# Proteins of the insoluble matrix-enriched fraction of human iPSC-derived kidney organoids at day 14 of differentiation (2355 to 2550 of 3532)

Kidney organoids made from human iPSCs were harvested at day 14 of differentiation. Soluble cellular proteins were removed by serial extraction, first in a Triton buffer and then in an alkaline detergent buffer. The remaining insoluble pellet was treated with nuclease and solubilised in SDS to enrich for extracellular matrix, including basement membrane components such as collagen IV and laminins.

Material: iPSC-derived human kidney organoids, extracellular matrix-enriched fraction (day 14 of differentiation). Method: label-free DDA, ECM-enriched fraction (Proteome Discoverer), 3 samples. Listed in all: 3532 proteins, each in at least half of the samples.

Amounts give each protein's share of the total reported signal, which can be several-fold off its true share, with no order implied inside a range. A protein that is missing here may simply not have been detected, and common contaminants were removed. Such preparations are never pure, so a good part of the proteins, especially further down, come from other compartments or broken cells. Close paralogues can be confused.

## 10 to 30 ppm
- A0A0A0MSJ2 Arf-GAP with Rho-GAP domain, ANK repeat and PH domain-containing protein 1
- AATF Protein AATF [Q9NY61] — annotated in: nucleus and nucleolus
- ABT1 Activator of basal transcription 1 [Q9ULW3] — annotated in: nucleus and nucleolus
- ACAD8 Isobutyryl-CoA dehydrogenase, mitochondrial [Q9UKU7] — annotated in: mitochondrion
- AGPAT1 1-acyl-sn-glycerol-3-phosphate acyltransferase [Q71VH6]
- AGPAT4 1-acyl-sn-glycerol-3-phosphate acyltransferase delta [Q9NRZ5] — annotated in: endoplasmic reticulum
- AKAP2 cDNA FLJ55665, highly similar to A-kinase anchor protein 2 [B4E2K2]
- AKT2 putative v-akt murine thymoma viral oncoprotein 2 [A0A0U4CQG9]
- ALDH1A2 cDNA FLJ55560, highly similar to Retinal dehydrogenase 2 [B4DH89]
- AMT Aminomethyltransferase, mitochondrial [P48728] — annotated in: mitochondrion
- APPL2 cDNA FLJ76257, highly similar to Homo sapiens DIP13 beta (DIP13B), mRNA [A8K3E7]
- ARID4A AT-rich interactive domain-containing protein 4A [P29374] — annotated in: nucleus
- ARL1 ADP-ribosylation factor-like protein 1 [F8VYN9]
- ARL6IP6 ADP-ribosylation factor-like protein 6-interacting protein 6 [Q8N6S5] — annotated in: nucleus
- ASCC3 Activating signal cointegrator 1 complex subunit 3 [Q8N3C0] — annotated in: nucleus and cytoplasm
- ASH2L Set1/Ash2 histone methyltransferase complex subunit ASH2 [Q9UBL3] — annotated in: nucleus
- ATP2C1 Calcium-transporting ATPase type 2C member 1 [P98194] — annotated in: Golgi
- ATP6V1D V-type proton ATPase subunit D [G3V2S6]
- B4E2S3 cDNA FLJ56561
- BAG6 [A0A024RCR6]
- BCKDHB cDNA, FLJ79444, highly similar to 2-oxoisovalerate dehydrogenase subunit beta, mitochondrial [B7ZB80]
- BST2 Bone marrow stromal antigen 2 [Q10589] — annotated in: Golgi and cell membrane
- BZW2 Basic leucine zipper and W2 domain-containing protein 2 [B5MCH7]
- CBX8 Chromobox protein homolog 8 [Q9HC52] — annotated in: nucleus
- CD2AP CD2-associated protein [Q9Y5K6] — annotated in: cytoplasm and cytoskeleton
- CDC42BPB Serine/threonine-protein kinase MRCK beta [Q9Y5S2] — annotated in: cytoplasm and cell membrane
- CDCA8 Borealin [Q53HL2] — annotated in: nucleus and nucleolus
- CDK5 Cyclin-dependent kinase 5 [Q00535] — annotated in: cytoplasm and nucleus
- CDK6 Cyclin-dependent kinase 6 [Q00534] — annotated in: cytoplasm and nucleus
- CHAF1A Chromatin assembly factor 1 subunit A [Q13111] — annotated in: nucleus
- CHAF1B Chromatin assembly factor 1 subunit B [Q13112] — annotated in: nucleus and cytoplasm
- CHD1L Chromodomain helicase DNA binding protein 1-like isoform A [X5D2E5]
- CHMP6 Charged multivesicular body protein 6 [Q96FZ7] — annotated in: endomembrane system and endosome membrane
- CLEC11A C-type lectin domain family 11 member A [Q9Y240] — annotated in: cytoplasm and secreted
- CMPK1 UMP-CMP kinase [P30085] — annotated in: nucleus and cytoplasm
- COA7 Cytochrome c oxidase assembly factor 7 [Q96BR5] — annotated in: mitochondrion
- COX7A2L Cytochrome c oxidase subunit 7A2-like, mitochondrial [O14548] — annotated in: mitochondrion
- CPPED1 Serine/threonine-protein phosphatase CPPED1 [Q9BRF8] — annotated in: cytoplasm
- CTSL Cathepsin L1 [A5PLM9]
- CUL5 Cullin-5 [Q93034] — annotated in: nucleus
- CWC27 Peptidyl-prolyl cis-trans isomerase CWC27 homolog [D6REK3]
- CYB5A Cytochrome b5 [P00167] — annotated in: endoplasmic reticulum and microsome membrane
- DDX28 Probable ATP-dependent RNA helicase DDX28 [Q9NUL7] — annotated in: nucleus and mitochondrion
- DECR2 Peroxisomal 2,4-dienoyl-CoA reductase [(3E)-enoyl-CoA-producing] [Q9NUI1] — annotated in: peroxisome
- DERA Deoxyribose-phosphate aldolase [Q9Y315] — annotated in: cytoplasm and cytoplasmic granule
- DHX37 Probable ATP-dependent RNA helicase DHX37 [Q8IY37] — annotated in: nucleus and nucleolus
- DLL3 Delta-like protein 3 [Q9NYJ7] — annotated in: membrane
- DNAJB6 DnaJ homolog subfamily B member 6 [E9PH18]
- DNAJC2 DnaJ homolog subfamily C member 2 [Q99543] — annotated in: nucleus and cytoplasm
- E9PLD3 Uncharacterized protein
- EARS2 Nondiscriminating glutamyl-tRNA synthetase EARS2, mitochondrial [Q5JPH6] — annotated in: mitochondrion
- EPS8L2 Epidermal growth factor receptor kinase substrate 8-like protein 2 [Q9H6S3] — annotated in: cytoplasm and cell projection
- ERBB2IP ERBB2IP protein [Q1RMC9]
- EXOSC8 Uncharacterized protein DKFZp564C0482 [Q5JXM0]
- FAM169A Soluble lamin-associated protein of 75 kDa [D6RB01]
- FBLIM1 Filamin-binding LIM protein 1 [Q8WUP2] — annotated in: cell junction and focal adhesion
- FN3K Fructosamine-3-kinase [Q9H479]
- GALK1 Galactokinase [P51570]
- GEMIN5 Gemin5 protein [B7ZLC9]
- GNAO1 GO2-q chimeric G-protein [A0A142CHG9]
- GOLGA2 Golgin subfamily A member 2 [Q08379] — annotated in: Golgi and endoplasmic reticulum
- GULP1 PTB domain-containing engulfment adapter protein 1 [Q9UBP9] — annotated in: cytoplasm
- HAPLN1 Hyaluronan and proteoglycan link protein 1 [P10915] — annotated in: secreted and extracellular space
- HGS cDNA FLJ61530, highly similar to Hepatocyte growth factor-regulated tyrosine kinase substrate [B4E1E2]
- HINT3 Adenosine 5'-monophosphoramidase HINT3 [Q9NQE9] — annotated in: cytoplasm and nucleus
- HOXC10 Homeobox protein Hox-C10 [Q9NYD6] — annotated in: nucleus
- HOXD11 Homeobox protein Hox-D11 [P31277] — annotated in: nucleus
- HPRT1 Hypoxanthine-guanine phosphoribosyltransferase [P00492] — annotated in: cytoplasm
- HSPE1-MOB4 HSPE1-MOB4 readthrough [S4R3N1]
- INTS11 Integrator complex subunit 11 [Q5TA45] — annotated in: nucleus and cytoplasm
- ITGA5 integrin, alpha 5 (fibronectin receptor, alpha polypeptide), isoform CRA_b [A0A024RB01]
- KHDRBS3 KH domain-containing, RNA-binding, signal transduction-associated protein 3 [O75525] — annotated in: nucleus
- KRR1 KRR1 small subunit processome component homolog [Q13601] — annotated in: nucleus and nucleolus
- L1TD1 LINE-1 type transposase domain-containing protein 1 [Q5T7N2]
- L2HGDH L-2-hydroxyglutarate dehydrogenase, mitochondrial [C9JVN9]
- LAMTOR2 Ragulator complex protein LAMTOR2 [Q9Y2Q5] — annotated in: late endosome membrane and lysosome
- LAMTOR3 Ragulator complex protein LAMTOR3 [Q9UHA4] — annotated in: late endosome membrane
- LEF1 cDNA FLJ54043, highly similar to Lymphoid enhancer-binding factor 1 [B4DZY5]
- LEMD3 Inner nuclear membrane protein Man1 [Q9Y2U8] — annotated in: nucleus
- LIG1 DNA ligase [F5GZ28]
- LPCAT1 Lysophosphatidylcholine acyltransferase 1 [Q8NF37] — annotated in: endoplasmic reticulum and Golgi
- LRRC17 cDNA FLJ75914, highly similar to Homo sapiens leucine rich repeat containing 17, mRNA [A8K2P0]
- LYPLA2 acyl-protein thioesterase 2 [Q5QPQ1]
- MAGI2 Membrane-associated guanylate kinase, WW and PDZ domain-containing protein 2 [Q86UL8] — annotated in: cytoplasm and late endosome
- MAOB Amine oxidase [flavin-containing] B [P27338] — annotated in: mitochondrion
- MARCKS Myristoylated alanine-rich C-kinase substrate [P29966] — annotated in: cell membrane and cytoplasm
- METRNL Meteorin-like protein [Q641Q3] — annotated in: secreted
- METTL16 RNA N(6)-adenosine-methyltransferase METTL16 [Q86W50] — annotated in: nucleus and cytoplasm
- METTL3 N(6)-adenosine-methyltransferase catalytic subunit METTL3 [Q86U44] — annotated in: nucleus and cytoplasm
- MMAB cDNA, FLJ92974, highly similar to Homo sapiens methylmalonic aciduria (cobalamin deficiency) type B(MMAB), mRNA [B2R6J3]
- MRPL19 cDNA FLJ76832, highly similar to Homo sapiens mitochondrial ribosomal protein L19 (MRPL19), mRNA [A8K5D5]
- MRPL20 Large ribosomal subunit protein bL20m [Q9BYC9] — annotated in: mitochondrion
- MRPL28 39S ribosomal protein L28, mitochondrial [A2IDC7]
- MRPL33 Large ribosomal subunit protein bL33m [O75394] — annotated in: mitochondrion
- MRPL40 Large ribosomal subunit protein mL40 [Q9NQ50] — annotated in: mitochondrion
- MRPL51 Large ribosomal subunit protein mL51 [Q4U2R6] — annotated in: mitochondrion
- MRPL53 Large ribosomal subunit protein mL53 [Q96EL3] — annotated in: mitochondrion
- MRPL9 Large ribosomal subunit protein bL9m [Q9BYD2] — annotated in: mitochondrion
- MTPAP Poly(A) RNA polymerase, mitochondrial [Q9NVV4] — annotated in: cytoplasm and mitochondrion
- NAE1 NEDD8-activating enzyme E1 regulatory subunit [Q13564] — annotated in: cell membrane
- NAGK N-acetyl-D-glucosamine kinase [Q9UJ70]
- NDRG2 cytoplasmic protein Ndr1 [Q8TDR6]
- NDUFAF3 NADH dehydrogenase [ubiquinone] 1 alpha subcomplex assembly factor 3 [Q9BU61] — annotated in: nucleus and mitochondrion
- NHP2 H/ACA ribonucleoprotein complex subunit 2 [Q9NX24] — annotated in: nucleus and nucleolus
- NIP7 60S ribosome subunit biogenesis protein NIP7 homolog [Q9Y221] — annotated in: nucleus and nucleolus
- NLN Neurolysin, mitochondrial [H0YAK4]
- NOL10 Nucleolar protein 10 [Q9BSC4] — annotated in: nucleus and nucleolus
- NOP14 [A8KA74]
- NOSIP nitric oxide synthase-interacting protein [A0A075B6F9]
- NSD3 Histone-lysine N-methyltransferase NSD3 [Q9BZ95] — annotated in: nucleus and chromosome
- NUCB1 cDNA FLJ77770, highly similar to Homo sapiens nucleobindin 1 (NUCB1), mRNA [A8K7Q1]
- NUP37 Nucleoporin Nup37 [Q8NFH4] — annotated in: chromosome and centromere
- P3H3 Prolyl 3-hydroxylase 3 [Q8IVL6] — annotated in: endoplasmic reticulum
- PAK4 Serine/threonine-protein kinase PAK 4 [O96013] — annotated in: cytoplasm
- PAX2 Paired box protein Pax-2 [A0A0A0MRH7]
- PCM1 Pericentriolar material 1 protein [Q15154] — annotated in: cytoplasm and cytoskeleton
- PCNP PEST proteolytic signal-containing nuclear protein [Q8WW12] — annotated in: nucleus
- PCYT2 ethanolamine-phosphate cytidylyltransferase [I3L1R7]
- PGLS 6-phosphogluconolactonase [O95336] — annotated in: cytoplasm
- PIP4K2C Phosphatidylinositol 5-phosphate 4-kinase type-2 gamma [Q8TBX8] — annotated in: endoplasmic reticulum and cytoplasm
- PKP2 Plakophilin-2 [Q99959] — annotated in: nucleus and cell junction
- PNISR Arginine/serine-rich protein PNISR [Q8TF01] — annotated in: nucleus
- POLR2H DNA-directed RNA polymerases I, II, and III subunit RPABC3 [C9JLU1]
- POM121C Nuclear envelope pore membrane protein POM 121C [A8CG34] — annotated in: nucleus and nuclear pore complex
- PPHLN1 Periphilin-1 [F8VRK2]
- PPM1F cDNA FLJ44413 fis, clone UTERU1000337, highly similar to Ca(2+)/calmodulin-dependent protein kinase phosphatase [B3KX06]
- PPP1CC Serine/threonine-protein phosphatase PP1-gamma catalytic subunit [P36873] — annotated in: cytoplasm and nucleus
- PRPS2 Ribose-phosphate pyrophosphokinase 2 [P11908]
- PRPSAP1 Phosphoribosyl pyrophosphate synthase-associated protein 1 [Q14558]
- PRRC1 Protein PRRC1 [Q96M27] — annotated in: Golgi and cytoplasm
- PTK2 cDNA FLJ57973, highly similar to Focal adhesion kinase 1 [B4DH13]
- PTPN11 Tyrosine-protein phosphatase non-receptor type 11 [Q06124] — annotated in: cytoplasm and nucleus
- RAB3GAP1 RAB3 GTPase activating protein subunit 1 (catalytic), isoform CRA_a [D3DP75]
- RAB3GAP2 Rab3 GTPase-activating protein non-catalytic subunit [Q9H2M9] — annotated in: cytoplasm and endoplasmic reticulum
- RAB5B Ras-related protein Rab-5B [P61020] — annotated in: cell membrane and early endosome membrane
- RAI14 Ankycorbin [Q9P0K7] — annotated in: cytoplasm and cytoskeleton
- RANBP10 Ran-binding protein 10 [Q6VN20] — annotated in: cytoplasm and cytosol
- RBM26 RNA-binding protein 26 [Q5T8P6]
- RBM34 RNA-binding protein 34 [P42696] — annotated in: nucleus and nucleolus
- RBM42 RNA-binding protein 42 [Q9BTD8] — annotated in: nucleus and cytoplasm
- RDH10 Retinol dehydrogenase 10 [Q8IZV5] — annotated in: microsome membrane and endoplasmic reticulum
- RIC8A Chaperone Ric-8A [Q9NPQ8] — annotated in: cytoplasm and cell cortex
- RMDN1 Regulator of microtubule dynamics protein 1 [Q96DB5] — annotated in: cytoplasm and cytoskeleton
- RRP15 cDNA FLJ75605, highly similar to Homo sapiens CGI-115 protein (CGI-115), mRNA [A8K201]
- RRP8 Ribosomal RNA-processing protein 8 [O43159] — annotated in: nucleus and nucleolus
- RTCA cDNA FLJ76936, highly similar to Homo sapiens RNA terminal phosphate cyclase domain 1 (RTCD1), mRNA [A8K8K1]
- RTF1 RNA polymerase-associated protein RTF1 homolog [Q92541] — annotated in: nucleus and nucleoplasm
- S100A13 Protein S100-A13 [Q99584] — annotated in: cytoplasm and secreted
- S4R3Q9 Mitochondrial inner membrane protein OXA1L
- SAP30BP SAP30-binding protein [Q9UHR5] — annotated in: nucleus
- SDCBP syndecan binding protein (syntenin), isoform CRA_a [G5EA09]
- SEPTIN8 Septin-8 [A0A087X142]
- SERPINF1 Pigment epithelium-derived factor [P36955] — annotated in: secreted and melanosome
- SGSH N-sulphoglucosamine sulphohydrolase [P51688] — annotated in: lysosome
- SIRT3 NAD-dependent protein deacetylase sirtuin-3, mitochondrial [Q9NTG7] — annotated in: mitochondrion
- SIRT5 NAD-dependent protein deacylase sirtuin-5, mitochondrial [Q9NXA8] — annotated in: mitochondrion and cytoplasm
- SLC4A4 Electrogenic sodium bicarbonate cotransporter 1 [Q9Y6R1] — annotated in: basolateral cell membrane and cell membrane
- SMOC1 SPARC-related modular calcium-binding protein 1 [Q9H4F8] — annotated in: secreted and extracellular space
- SPG20 cDNA FLJ11345 fis, clone PLACE1010877, highly similar to Spartin [B3KML8]
- SQSTM1-ALK Tyrosine-protein kinase receptor [E3WH17]
- STAM2 Signal transducing adapter molecule 2 [O75886] — annotated in: cytoplasm and early endosome membrane
- STAT2 signal transducer and activator of transcription [R9QDY7]
- STX4 Syntaxin-4 [Q12846] — annotated in: cell membrane and cell projection
- STXBP3 Syntaxin-binding protein 3 [O00186] — annotated in: cytoplasm and cytosol
- SULT1A1 Sulfotransferase 1A1 [P50225] — annotated in: cytoplasm
- SUPV3L1 cDNA FLJ50848, highly similar to Homo sapiens suppressor of var1, 3-like 1 (S. cerevisiae) (SUPV3L1), mRNA [B7Z611]
- TACO1 Translational activator of cytochrome c oxidase 1 [Q9BSH4] — annotated in: mitochondrion
- TAMM41 Phosphatidate cytidylyltransferase, mitochondrial [Q96BW9] — annotated in: mitochondrion
- TBL1XR1 F-box-like/WD repeat-containing protein TBL1XR1 [Q9BZK7] — annotated in: nucleus
- TCF20 Transcription factor 20 [Q9UGU0] — annotated in: nucleus
- TEAD1 Transcriptional enhancer factor TEF-1 [P28347] — annotated in: nucleus
- THOC6 THO complex subunit 6 [Q86W42] — annotated in: nucleus
- TMA16 translation machinery-associated protein 16 [H0Y9X1]
- TMED2 cDNA FLJ52153, highly similar to Transmembrane emp24 domain-containing protein 2 [B4DP27]
- TMEM209 Transmembrane protein 209 [Q96SK2] — annotated in: membrane and nucleus
- TMX3 TMX3 protein [Q3B7X1]
- TOLLIP toll interacting protein, isoform CRA_b [E7EN89]
- TPD52L2 Tumor protein D54 [O43399]
- TRAM1 Translocating chain-associated membrane protein 1 [Q15629] — annotated in: endoplasmic reticulum
- TRAP1 Trap1 protein [Q9BV61]
- TRIM24 Transcription intermediary factor 1-alpha [O15164] — annotated in: nucleus and cytoplasm
- TRIP13 Pachytene checkpoint protein 2 homolog [Q15645]
- TRNT1 CCA tRNA nucleotidyltransferase 1, mitochondrial [Q96Q11] — annotated in: mitochondrion and cytoplasm
- TSFM Elongation factor Ts, mitochondrial [B4DHY8]
- TSKU Tsukushi [Q8WUA8] — annotated in: secreted
- TTC9C Tetratricopeptide repeat protein 9C [E9PKV8]
- TTYH3 Protein tweety homolog 3 [Q9C0H2] — annotated in: cell membrane
- UBA5 Ubiquitin-like modifier-activating enzyme 5 [E7EWE1]
- UNC119B Protein unc-119 homolog B [A6NIH7] — annotated in: cell projection and cilium
- USP47 Ubiquitin carboxyl-terminal hydrolase 47 [Q96K76] — annotated in: cytoplasm
- VAC14 Protein VAC14 homolog [Q08AM6] — annotated in: endosome membrane and microsome membrane
- VPS25 Vacuolar protein-sorting-associated protein 25 [Q9BRG1] — annotated in: cytoplasm and endosome membrane
- VPS51 Vacuolar protein sorting-associated protein 51 homolog [Q9UID3] — annotated in: Golgi and recycling endosome
- WAPAL WAPAL protein [B2RTX8]
- ZNF346 Zinc finger protein 346 [Q9UL40] — annotated in: nucleus and nucleolus
- ZNF740 Zinc finger protein 740 [Q8NDX6] — annotated in: nucleus